## yodJ, Putative carboxypeptidase YodJ, Bacillus subtilis

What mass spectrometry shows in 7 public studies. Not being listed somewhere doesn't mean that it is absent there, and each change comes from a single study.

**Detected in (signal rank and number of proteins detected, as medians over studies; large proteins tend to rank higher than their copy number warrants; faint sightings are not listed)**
  cultured cells | #600 of 1700 (5 studies, 290 to 840)
  pellicle biofilm | #910 of 2500 (1 study)

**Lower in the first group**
  crude membrane fraction of Bacillus subtilis 168 carrying pRAG3::isaA grown in LB medium | subtilin-induced IsaA production (2 h) vs non-induced | quantified only in non-induced (n=3)
  Bacillus subtilis PY79 cells with stop codons in rsbRA and rsbS and deletion of other stressosome components | 3% ethanol (60 min) vs untreated, in rsbRA/rsbS stop-codon strain | 1.6× (n=3)
  pellicle biofilm of Bacillus subtilis NCIB 3610 | 32 h vs 8 h of biofilm growth | 1.7× (n=3)